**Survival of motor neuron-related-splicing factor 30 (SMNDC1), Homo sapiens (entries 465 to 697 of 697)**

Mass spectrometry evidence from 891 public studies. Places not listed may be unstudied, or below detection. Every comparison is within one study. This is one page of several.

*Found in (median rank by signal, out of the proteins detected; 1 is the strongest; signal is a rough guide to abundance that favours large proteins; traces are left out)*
- endometrium; no. 2600 of 4000 (1 study)
- H441 cells; no. 3700 of 7700 (2 studies, 3600 to 3800)
- HFFF-TERT fibroblasts (Homo sapiens with Vaccinia virus); no. 3500 of 6900 (2 studies, 3400 to 3600)
- RPTEC/TERT1 cells; no. 2600 of 4000 (1 study)
- monocyte-derived mature dendritic cells (Homo sapiens with Human alphaherpesvirus 1); no. 2600 of 3900 (1 study)
- mature monocyte-derived dendritic cells (Homo sapiens with human herpesvirus 1); no. 2600 of 3800 (1 study)
- monocyte-derived macrophages; no. 3200 of 5700 (4 studies, 2700 to 3900)
- liver; no. 3500 of 7000 (3 studies, 2500 to 5500)
- monocyte-derived mature dendritic cells; no. 2700 of 3900 (1 study)
- endothelial cells; no. 2800 of 4300 (1 study)
- DKFZ-BT66 cells; no. 3200 of 5700 (1 study)
- HFFF-TERT fibroblasts (Homo sapiens with Human betaherpesvirus 5); no. 3600 of 7000 (2 studies, 3500 to 3600)
- monocyte-derived mature dendritic cells (Homo sapiens with Human alphaherpesvirus 2); no. 2700 of 3900 (1 study)
- iPSC-derived astrocytes (Homo sapiens with JC polyomavirus); no. 3700 of 7600 (1 study)
- iPSC-derived astrocytes; no. 3500 of 6900 (3 studies, 2900 to 3900)
- jejunal enterocytes; no. 3400 of 6200 (1 study)
- HFFF-TERT fibroblasts; no. 3600 of 6900 (2 studies, 3500 to 3700)
- mesenchymal stem cells; no. 3600 of 6900 (2 studies, 3400 to 3900)
- bone marrow plasma cells; no. 2800 of 3900 (1 study)
- GAMG cells; no. 3700 of 7000 (2 studies)
- esophagus; no. 3400 of 5900 (2 studies, 3200 to 3600)
- EA.hy926 cells; no. 3900 of 7900 (2 studies, 2500 to 5300)
- TEX cells; no. 3600 of 6800 (1 study)
- fibroblasts (Homo sapiens with human cytomegalovirus); no. 3600 of 6600 (1 study)
- induced neurons; no. 3400 of 5900 (5 studies, 2000 to 4000)
- midbrain organoids; no. 3500 of 6300 (1 study)
- bronchial epithelial cells; no. 3300 of 5500 (1 study)
- breast; no. 3600 of 6600 (2 studies, 3100 to 4200)
- RCC4 cells; no. 3600 of 6300 (1 study)
- Hep3B2.1-7 cells; no. 3700 of 6600 (1 study)
- tumor; no. 3600 of 6200 (1 study)
- blood neutrophils; no. 3100 of 4500 (3 studies, 2700 to 3400)
- K029A cells; no. 3700 of 6600 (1 study)
- NCI-H660 cells; no. 4500 of 9500 (1 study)
- H4 cells; no. 3300 of 5100 (1 study)
- myotubes; no. 3200 of 4800 (1 study)
- retinal pigment epithelium; no. 3900 of 7100 (1 study)
- A673 cells; no. 3600 of 5900 (2 studies, 3000 to 4100)
- MRC-5 cells (Homo sapiens with Simian adenovirus Y25 with Severe acute respiratory syndrome coronavirus 2); no. 3600 of 5900 (1 study)
- proximal tubular epithelial cells; no. 3700 of 6400 (1 study)
- SNU-423 cells; no. 3800 of 6600 (1 study)
- bronchial epithelial cells (Homo sapiens with Severe acute respiratory syndrome-related coronavirus); no. 3500 of 5400 (1 study)
- colorectal tumor; no. 4800 of 10000 (1 study)
- HEK293T cells (Homo sapiens with Severe acute respiratory syndrome coronavirus 2); no. 3500 of 5200 (1 study)
- pericytes; no. 3800 of 6500 (1 study)
- HFF-1 cells (Homo sapiens with Human betaherpesvirus 5); no. 3400 of 5100 (1 study)
- enteroids; no. 3800 of 6300 (1 study)
- bronchial epithelial cells (Homo sapiens with Severe acute respiratory syndrome coronavirus 2); no. 3500 of 5400 (1 study)
- HPNE cells; no. 3400 of 4900 (1 study)
- exocrine pancreas; no. 4000 of 6700 (1 study)
- colon organoids; no. 4200 of 7500 (1 study)
- bone marrow mesenchymal stromal cells; no. 3700 of 5800 (1 study)
- prostate cancer organoids; no. 4100 of 7100 (1 study)
- induced hepatocytes; no. 3800 of 5900 (1 study)
- ovarian tumor; no. 4300 of 7300 (3 studies, 3000 to 4700)
- pancreas; no. 3900 of 6200 (3 studies, 2500 to 4100)
- kidney tubular epithelial cells; no. 4800 of 9200 (1 study)
- pancreatic neuroendocrine neoplasm; no. 4200 of 7000 (1 study)
- jejunal enteroids; no. 4200 of 6700 (1 study)
- iPSC-derived microglia; no. 4200 of 6700 (2 studies, 3700 to 4600)
- Huh7 cells (Homo sapiens with MERS coronavirus); no. 4200 of 6900 (1 study)
- iPSC-derived retinal pigment epithelium; no. 4400 of 7600 (1 study)
- jejunal mucosa; no. 4100 of 6400 (1 study)
- HFFF2 cells; no. 4200 of 6700 (1 study)
- HFFF2 cells (Homo sapiens with Human betaherpesvirus 5); no. 4300 of 6800 (1 study)
- granulosa cells; no. 4000 of 5700 (1 study)
- KCNR cells; no. 5100 of 8700 (1 study)
- MAST109 cells; no. 5100 of 8700 (1 study)
- Mast97 cells; no. 5100 of 8700 (1 study)
- iPSC-derived dopaminergic neurons; no. 5300 of 8800 (1 study)
- liver metastasis; no. 4800 of 7000 (1 study)

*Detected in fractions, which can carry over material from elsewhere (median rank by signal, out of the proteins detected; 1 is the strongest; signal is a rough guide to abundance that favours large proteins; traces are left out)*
- MDS-L cells, nucleus; no. 470 of 2400 (1 study)
- HEK293F cells, nucleus; no. 770 of 5100 (1 study)
- RPE1 cells, chromatin; no. 830 of 4600 (1 study)
- HEK293 cells, chromatin; no. 860 of 4500 (1 study)
- HAP1 cells, nucleus; no. 640 of 2400 (1 study)
- HEK293 cells, Sarkosyl-soluble fraction; no. 800 of 3300 (1 study)
- U2OS cells, chromatin; no. 890 of 3600 (2 studies, 670 to 1100)
- HCT116 cells, nucleus; no. 780 of 2700 (1 study)
- HEK293 cells, nucleoplasm; no. 920 of 3700 (2 studies, 830 to 1000)
- KBM-7 cells, chromatin; no. 880 of 3200 (1 study)
- U2OS cells, nucleus; no. 880 of 3100 (1 study)
- foreskin fibroblasts, nucleus; no. 1100 of 4500 (1 study)
- colorectal cancer organoids, culture medium; no. 1000 of 3700 (1 study)
- fibroblasts, nucleus (Homo sapiens with Murine respirovirus); no. 1400 of 6600 (1 study)
- MDA-MB-231 cells, cytosol; no. 1100 of 4200 (1 study)
- fibroblasts, nucleus; no. 1600 of 6600 (1 study)
- naive pluripotent stem cells, chromatin; no. 1500 of 5600 (1 study)
- IMR-90 cells, soluble fraction; no. 1800 of 7100 (1 study)
- HEK293T cells, microsomes; no. 1700 of 6400 (1 study)

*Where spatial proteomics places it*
- nucleus; U2OS cells, NCI-H1975 cells, NCI-H727 cells, Flp-In 293 cells, HEK293 cells, SGBS preadipocytes, THP-1 cells, iNeurons, CFBE41o- cells

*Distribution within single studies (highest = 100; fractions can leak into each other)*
- haematopoietic and lymphoid cancer cell lines 100, large intestine cancer cell lines 61, bone cancer cell lines 60, upper aerodigestive tract cancer cell lines 58, down to thyroid cancer cells 25
- SUM149PT cells 100, CAL-51 cells 77, MCF7 cells 74, MDA-MB-157 cells 73, down to HCC1419 cells 51
- embryoid bodies 100, induced pluripotent stem cells 85, foreskin fibroblasts 47
- RKO cells 100, HT-29 cells 49, induced pluripotent stem cells 47
- NB4 cells 100, THP-1 cells 83, U-937 cells 81, Kasumi-1 cells 80, down to SD-1 cells 34
- KYSE-270 cells 100, SU.86.86 cells 95, COR-L24 cells 89, TT cells 48
- induced pluripotent stem cells 100, HUVEC 51, iPSC-derived endothelial cells 49
- HCT116 cells 100, HEK293T cells 80, U2OS cells 62, RPE1 cells 41
- Panc 10.05 cells 100, AsPC-1 cells 69, MIA PaCa-2 cells 61, PANC-1 cells 61, down to SW1990 cells 30
- ES-2 cells 100, NIH:OVCAR-3 cells 98, A2780 cells 88, IGROV1 cells 87, down to KURAMOCHI cells 46
- fractions of neural stem cells: nucleus 100, whole 43, cytosol 36
- MDA-MB-231 cells 100, BT-549 cells 19, MCF10A cells 3
- fractions of HEK293T cells: microsomes 100, whole 61, REEP5-positive ER membrane vesicles 34

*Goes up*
- human A549 cells | NS1 G184R vs NS1 G184 virus (F103/M106 background) | 1.7× (n=6)
- human A549 cells | NS1 G184R vs NS1 G184 virus (dsRNA-binding mutant, F103/M106 background) | 2.1× (n=6)
- adrenal gland tissue from children | adrenocortical tumour vs normal adrenal tissue | 1.6× (n=32)
- primary human brain astrocytes cultured from healthy cortical tissue | HIV-1 and SARS-CoV-2 co-infection vs mock | 1.4× (n=3)
- colon tissue from colorectal cancer patients | colorectal cancer tumor vs adjacent normal tissue | 1.6× (n=45)
- human CRL-1620 brain cancer cells | Plasmax vs DMEM culture medium | 1.6× (n=3)
- human HCT-116 colon cancer cells | CB039 (24 h) vs DMSO | 1.6× (n=4)
- FBXO31-knockout human HEK293T cells carrying Shield-1-inducible DD-FLAG-FBXO31 | FBXO31 D334N vs wild-type FBXO31, both induced with Shield-1 for 12 h | 1.4× (n=3)
- human HT-29 colorectal adenocarcinoma cells | 50 µM mitragynine (24 h) vs DMSO vehicle | 1.6× (n=5)
- proliferative early-passage human IMR90 lung fibroblasts | DMAG-17 (3 days) vs untreated | 1.6× (n=3)
- human induced pluripotent stem cells 201B7 vs human dermal fibroblasts HDF1388 in culture | iPSC 201B7 vs parental dermal fibroblasts | 3× (n=3)
- human Ff-I01 iPSCs differentiated into hepatocyte-like cells in 2D culture | day 7 of differentiation vs day 0 iPSCs | 1.3× (n=3)
- liver tissue from patients with hepatocellular carcinoma | hepatocellular carcinoma tumor vs adjacent non-tumor tissue | 1.6× (n=124)
- human MDA-MB-231 breast cancer cells vs human MCF-10A breast epithelial cells | MDA-MB-231 triple-negative breast cancer cells vs non-tumorigenic MCF-10A cells | 18× (n=9)
- human MKL-1 Merkel cell carcinoma cells | TA shRNA knockdown vs wild type (10 days) | 1.8× (n=3)
- human PaTu-8902 pancreatic cancer cells | 5 uM brequinar (7 days) vs DMSO | 1.4× (n=3)
- single human PC3 prostate cancer cells | cisplatin-induced drug-resistant cells vs parental | 1.7× (n=72)
- human PSN1 pancreatic cancer cells | JNJ-64619178 plus indisulam (96 h) vs DMSO | 1.5× (n=8)
- human induced pluripotent stem cell-derived retinal pigment epithelium monolayers | 12 h after enzymatic dissociation vs undissociated monolayer | 1.3× (n=3)
- human induced pluripotent stem cell-derived retinal pigment epithelium monolayers | 48 h after enzymatic dissociation vs undissociated monolayer | 1.4× (n=3)
- human SKOV3-IP1 ovarian cancer cells | 500 nM decitabine vs untreated | 2.1× (n=3)
- human U-2 OS osteosarcoma cells | CPSF6 knockdown vs non-silencing control, both at 32 °C | 1.5× (n=4)
- chromatin fraction of human U2OS cells | H2O2 (60 min) vs untreated | 1.6× (n=4)
- uterine fibroid tissue from women undergoing surgery vs uterine myometrium tissue from women undergoing surgery for uterine fibroids | fibroid vs myometrium | 1.3× (n=39)

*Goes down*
- human 1BR3-hTERT immortalized fibroblasts | 6 Gy irradiation (48 h) vs untreated, in PBRM1 knockout cells | 1.4× (n=2)
- human 22Rv1 prostate cancer cells vs human RWPE-1 benign prostate epithelial cells | 22Rv1 prostate cancer cells vs benign RWPE-1 cells, both in MEM | 2.3× (n=3)
- human A549 lung carcinoma cells (lysate) | actinomycin D + nutlin-3a vs untreated | 3.1× (n=3)
- human A549 lung adenocarcinoma cells | bleomycin (60 ug/mL, 72 h) vs DMSO control | 1.8× (n=5)
- brain organoids derived from human induced pluripotent stem cells | prototypic OROV BeAn infection vs mock | 1.6× (n=3)
- brain organoids derived from human induced pluripotent stem cells | novel reassortant OROV infection vs mock | 1.6× (n=3)
- 10-week cortical organoids differentiated from human induced pluripotent stem cells vs human induced pluripotent stem cells (UCLiOO017-A-1 line) | cortical organoids (IDMA medium) vs undifferentiated iPSCs | 3.6× (n=3)
- cultured human cells | covalent PIN1 inhibitor CL41 vs DMSO | 1.3× (n=2)
- human FreeStyle 293-F (HEK293) suspension cells | AAV5 triple transfection (72 h) vs mock transfection | 1.7× (n=3)
- human HEK293 cells | MRPS31 knockout vs wild type | 1.5× (n=4)
- human induced pluripotent stem cells undergoing hepatogenic differentiation | day 12 of hepatogenic differentiation vs day 0 undifferentiated | 2.9× (n=4)
- human imBMEP-A immortalized bone marrow erythroid progenitor cells | day 7 vs day 0 of differentiation | 2.4× (n=8)
- NP-40-soluble fraction of human IMR90 lung fibroblasts | replicative senescent vs proliferative, both ATP-supplemented | 1.7× (n=4)
- human hiPSC-derived Ngn2-induced neurons vs human hiPSCs | Ngn2-induced neurons (18 days) vs hiPSCs | 4× (n=2)
- H9 human embryonic stem cells differentiating into induced neurons by NGN2 induction | day 1 vs day 0 of neuronal differentiation | 1.6× (n=2)
- H9 human embryonic stem cells differentiating into induced neurons by NGN2 induction | day 2 vs day 0 of neuronal differentiation | 1.5× (n=2)
- H9 human embryonic stem cells differentiating into induced neurons by NGN2 induction | day 4 vs day 0 of neuronal differentiation | 1.4× (n=2)
- H9 human embryonic stem cells differentiating into induced neurons by NGN2 induction | day 6 vs day 0 of neuronal differentiation | 1.4× (n=2); this study has 3 more such comparisons
- human iPSC-derived cells carrying doxycycline-inducible NGN2, cultured feeder-free | day 7 of neuronal induction vs undifferentiated iPSCs | 2.4× (n=3)
- human iPSC-derived cells carrying doxycycline-inducible NGN2, cultured feeder-free | day 14 of neuronal induction vs undifferentiated iPSCs | 3.2× (n=3)
- human iPSC-derived endothelial cells vs human induced pluripotent stem cells | iPSC-derived endothelial cells (day 21) vs undifferentiated iPSCs | 2× (n=3)
- human induced pluripotent stem cells differentiated into keratinocytes in culture | day 17 of differentiation vs day 0 | 1.8× (n=5)
- human KOLF2.1J iPSCs differentiated into neurons in culture | day 7 of neuronal differentiation vs undifferentiated iPSCs | 1.6× (n=5)
- human KOLF2.1J iPSCs differentiated into neurons in culture | day 10 of neuronal differentiation vs undifferentiated iPSCs | 1.8× (n=5)
- human KOLF2.1J iPSCs differentiated into neurons in culture | day 14 of neuronal differentiation vs undifferentiated iPSCs | 2.6× (n=5)
- human KOLF2.1J iPSCs differentiated into neurons in culture | day 21 of neuronal differentiation vs undifferentiated iPSCs | 3.1× (n=5)
- human KOLF2.1J iPSCs differentiated into neurons in culture | day 28 of neuronal differentiation vs undifferentiated iPSCs | 2.4× (n=5)
- human iPSC-derived (KOLF2.1J) neurons differentiated for 21 days | H1N1 (MOI 5, 5 days) vs mock infection | 1.6× (n=3)
- human iPSC-derived (KOLF2.1J) neurons differentiated for 21 days | HSV-1 (MOI 0.1, 5 days) vs mock infection | 2.7× (n=3)
- human iPSC-derived (KOLF2.1J) neurons differentiated for 21 days | HSV-1 (MOI 1, 5 days) vs mock infection | 2.1× (n=3)
- human Ff-I01 iPSCs differentiated into hepatocyte-like cells in 2D culture | day 13 of differentiation vs day 0 iPSCs | 1.5× (n=3)
- human Ff-I01 iPSCs differentiated into hepatocyte-like cells in 2D culture | day 17 of differentiation vs day 0 iPSCs | 2× (n=2)
- human Ff-I01 iPSCs differentiated into hepatocyte-like cells in 2D culture | day 21 of differentiation vs day 0 iPSCs | 2.7× (n=3)
- immortalized human KM155C25 skeletal muscle satellite cells | differentiation day 4 (96 h) vs proliferating myoblasts (day -1) | 1.4× (n=3)
- human LNCaP prostate cancer cells vs human RWPE-1 benign prostate epithelial cells | LNCaP prostate cancer cells vs benign RWPE-1 cells, both in MEM | 2.1× (n=3)
- human LUHMES cells differentiated towards neurons in culture | day 15 of differentiation vs day 0, wild type | 1.9× (n=3)
- human MDA-MB-231 breast cancer cells | palbociclib (7 days) vs DMSO, in serum-containing medium | 2.6× (n=2)
- human MDA-MB-231 breast cancer cells | palbociclib (7 days) vs DMSO, serum-free medium for the last 24 h | 2.3× (n=3)
- serum-free culture medium of human MDA-MB-231 breast cancer cells | palbociclib (7 days) vs DMSO | 1.5× (n=3)
- human MDA-MB-231 breast cancer cells | actinomycin D (18 h) vs untreated | 1.8× (n=5)
- human PaTu-8902 pancreatic cancer cells | 5 uM brequinar (24 h) vs DMSO | 1.5× (n=3)
- human PaTu-8988T pancreatic cancer cells | 5 uM brequinar (24 h) vs DMSO | 1.4× (n=3)
- human PC3 prostate cancer cells vs human RWPE-1 benign prostate epithelial cells | PC3 prostate cancer cells vs benign RWPE-1 cells, both in MEM | 2.9× (n=3)
- human ReNcell neural stem cells differentiated into neurons | day 3 vs day 0 of neuronal induction, 2D culture | 1.5× (n=2)
- human ReNcell neural stem cells differentiated into neurons | day 8 vs day 0 of neuronal induction, 2D culture | 1.6× (n=2)
- human ReNcell neural stem cells differentiated into neurons | day 18 vs day 0 of neuronal induction, 2D culture | 2.3× (n=2)
- human ReNcell neural stem cells differentiated into neurons | day 3 vs day 0 of neuronal induction, 3D culture | 1.7× (n=2)
- human ReNcell neural stem cells differentiated into neurons | day 18 vs day 0 of neuronal induction, 3D culture | 3.3× (n=2)
- primary human retinal endothelial cells | miR-143 mimic vs scrambled control miRNA | 1.7× (n=4)
- human RPE1 cells arrested in G1 with palbociclib | palbociclib 6 days vs 2 days | 1.3× (n=3)
- human RPE1 cells arrested in G1 with palbociclib | palbociclib alone (enlarged) vs palbociclib plus Torin1 for 6 days | 1.3× (n=3)
- full-thickness skin biopsies from leg wounds of healthy older adults | 7 days after wounding vs 1 day after wounding | 1.3× (n=14)
- human SKOV3 ovarian cancer cells | PIK3R2 siRNA vs nonspecific siRNA | 1.7× (n=3)
- human U251 glioblastoma cells under continuous temozolomide treatment | temozolomide for 10 days vs untreated | 1.7× (n=5)
- human U937 promonocytic cells | DON vs untreated | 1.5× (n=3)
- human U937 promonocytic cells | DON plus prostratin vs untreated | 1.7× (n=3)
- human WI-38 fibroblast cells | aging vs control | 2.8×

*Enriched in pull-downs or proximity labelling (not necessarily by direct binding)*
- anti-HA pull-downs from human A549 cells expressing HA-tagged viral proteins | HA-SARS-CoV ORF9b pull-down vs control pull-down | 4.7× (n=4)
- RHBDL4 substrate-trap pull-downs from human cells | RHBDL4 Dap trap vs catalytically dead Ala RHBDL4 | quantified only in Dap trap (n=3)
- immunoprecipitates from cultured human cells carrying a control Renilla sgRNA | DHX15 pull-down vs control IgG | 9.2× (n=3)
- streptavidin pull-downs of biotinylated proteins from fixed human cultured cells | XIST RNA FISH+ labeling vs control | 2.8× (n=3)
- streptavidin BioID pull-downs from human HEK293 T-REx Flp-In cells | METTL3-BirA* (C-terminal) pull-down vs BirA* alone | 2.3× (n=4)
- BioID proximity-labeling pull-downs from human Flp-In T-REx 293 cells | BirA-ADAR1 p110 vs BirA-GFP, both poly(I:C) treated | quantified only in p110 poly(I:C) (n=3)
- streptavidin pull-downs of biotinylated nuclear proteins from human HCT116 cells | RBM42-APEX2 pull-down vs parental control without APEX2, both etoposide-treated | 110× (n=3)
- anti-IGF2BP3 or control IgG immunoprecipitates from human HCT116 cells | anti-IGF2BP3 pull-down vs control IgG, DMSO vehicle | quantified only in IGF2BP3 DMSO (n=3)
- streptavidin pull-downs of biotinylated proteins from human HEK293 Flp-In T-REx cells expressing FLAG-TurboID constructs | full-length RNPS1-TurboID vs NLS-TurboID control | quantified only in RNPS1 full-length (n=4)
- streptavidin pull-downs from human HEK293 cells | EHMT2-BirA*Flag pull-down vs BirA*Flag alone | 5.4× (n=3)
- Af1521 macrodomain pull-downs from human HEK293T cells expressing YFP-PARP14 vs empty control-bead pull-downs from human HEK293T cells expressing YFP-PARP14 | Af1521 beads vs empty beads, with wild-type PARP14 expressed | 2.5× (n=5, technical repeats)
- Af1521 macrodomain pull-downs from human HEK293T cells expressing YFP-PARP14 vs empty control-bead pull-downs from human HEK293T cells expressing YFP-PARP14 | Af1521 beads vs empty beads, with macrodomain 1 mutant PARP14 expressed | 2.8× (n=5, technical repeats)
- streptavidin pull-downs of biotinylated proteins from live human HEK293T cells expressing APEX2 constructs | APEX2-lamin A fusion vs free APEX2 | 2.3× (n=4)
- RIME pull-downs from human OCI-Ly7 lymphoma cells | anti-PCGF6 pull-down vs rabbit IgG, DMSO-treated cells | quantified only in PCGF6 DMSO (n=4)
- nucleic acid affinity pull-downs from lysates of human THP-1 cells | poly(I:C) vs poly(C) | 12× (n=4)
- streptavidin pull-downs from human U2OS Flp-In T-REx cells expressing TurboID fusions, induced with tetracycline for 24 h | TurboID-Δ40p53α pull-down vs TurboID alone | quantified only in Δ40p53α (n=3)

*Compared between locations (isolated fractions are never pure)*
- Homo sapiens culture medium | CAF secretome vs colorectal cancer cell secretome | 1.5× lower (n=9)
- Homo sapiens | cancer-associated fibroblasts vs cancer cell lines | 2.7× lower (n=3)
- Homo sapiens CD4+ T cells | nucleus vs cytosol, resting cells | 3.1× higher (n=3)
- Homo sapiens cultured cells | nucleus vs cytoplasm in mock-infected cells | 11× higher (n=4)
- Homo sapiens | fibroblasts vs iPSCs | 1.6× lower (n=3)
- Homo sapiens | foreskin fibroblasts vs HS980 embryonic stem cells | 1.5× lower (n=3)
- Homo sapiens foreskin fibroblasts | nuclear vs cytoplasmic fraction, mock-infected | 6.4× higher (n=3)
- Homo sapiens | HCT116 vs HCT15 cells, both with BSA vehicle | 1.5× higher (n=6)
- Homo sapiens HEK293F cells | nuclear fraction vs cytoplasmic fraction | 10× higher (n=4)
- human HEK293T cells expressing cleavable epitope-tagged SEC61b | microsomes vs cell lysate | 2× higher (n=3)
- Homo sapiens | HUVECs vs iPSCs | 2× lower (n=3)
- Homo sapiens iPSC-derived cortical neurons | neurites vs somata, wild-type ZNF804A | 2× lower (n=5)
- Homo sapiens | KURAMOCHI vs OVSAHO cells | 1.7× lower (n=6)
- Homo sapiens | KURAMOCHI vs NIHOVCAR3 cells | 2.1× lower (n=6)
- sorted cells of the IDH1-mutant astrocytoma-derived line LGG275 after growth factor withdrawal | CD44-negative GLAST-negative oligodendrocyte-like cells vs CD44-positive GLAST-positive astrocyte-like cells | 1.7× higher (n=3)
- human neural stem cells | nucleus vs whole cell input | 2.3× higher (n=4)
- human neural stem cells | nucleus vs cytosol | 2.7× higher (n=4)
- Homo sapiens | RKO cells vs iPSCs | 2.1× higher (n=3)
- Homo sapiens | SCC-25 cells vs HSC-6 cells | 1.6× higher (n=3)

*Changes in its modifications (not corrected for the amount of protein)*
- S201 phosphorylation (O75940): human A549 cells | HBSS starvation (1 h) vs fed DMEM | 1.8× lower (n=6)
- S201 phosphorylation (O75940): human BL-2 Burkitt lymphoma cells | 30 min anti-IgM stimulation vs unstimulated, both with DMSO solvent | 2.5× lower (n=2)
- S201 phosphorylation (O75940): human cardiac myocytes (HCM) in culture | 10% serum (10 min) vs untreated | 2.7× lower (n=4)
- S201 phosphorylation (O75940): human HCT116 cells | Salmonella infection (2 h) vs uninfected | 2.5× lower (n=3)
- S201 phosphorylation (O75940): human MIA PaCa-2 pancreatic cancer cells | MRTX1257 (24 h) vs DMSO | 1.3× lower (n=4)
- S201 phosphorylation (O75940): human retinal pigment epithelial cells | okadaic acid vs untreated | 1.4× lower (n=3)
- S201 phosphorylation (O75940): human RPE1 epithelial cells | DYRK1B-SFB overexpression (doxycycline, 36 h) vs DYRK1B control line | 2.2× lower (n=2)
- S201 phosphorylation (O75940): human pluripotent stem cells differentiating into cerebral organoids | 4 days vs 0 min of differentiation | 1.5× lower (n=4)
- S201 phosphorylation (O75940): human pluripotent stem cells differentiating into cerebral organoids | 8 days vs 0 min of differentiation | 1.7× lower (n=4)
- S201 phosphorylation (O75940): human SW-480 colorectal adenocarcinoma cells | LB-100 (4 µM, 12 h) vs untreated | 2× higher (n=4)
- S63 phosphorylation (O75940): human DLD-1 cells | 10% serum (10 min) vs untreated | 38× lower (n=4)
- S63 phosphorylation (O75940): human HaCaT cells | 10% serum (10 min) vs untreated | 1.9× higher (n=4)
- S63 phosphorylation (O75940): human PANC-1 pancreatic carcinoma cells | vvDD-IL2 vaccinia virus infection vs mock | 1.6× higher (n=4)